**PF3D7_1447800, Calponin homology domain-containing protein, putative, Plasmodium falciparum**

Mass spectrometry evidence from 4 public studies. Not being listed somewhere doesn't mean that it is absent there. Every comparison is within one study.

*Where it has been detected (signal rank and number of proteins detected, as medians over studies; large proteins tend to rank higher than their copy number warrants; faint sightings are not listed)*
gametocytes | rank 510 of 4300 (1 study)
cultured cells | rank 1000 of 3800 (2 studies, 850 to 1200)
cultured cells (Plasmodium falciparum with Homo sapiens) | rank 1500 of 2500 (1 study)
asexual blood stage (Plasmodium falciparum with Homo sapiens) | rank 2500 of 5900 (1 study)

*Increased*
GID1 knockout vs wild type, in Plasmodium falciparum parasites in cultured human red blood cells, whole cell lysate: 1.8× (n=5)
GID2 knockout vs wild type, in Plasmodium falciparum parasites in cultured human red blood cells, whole cell lysate: 2.1× (n=5)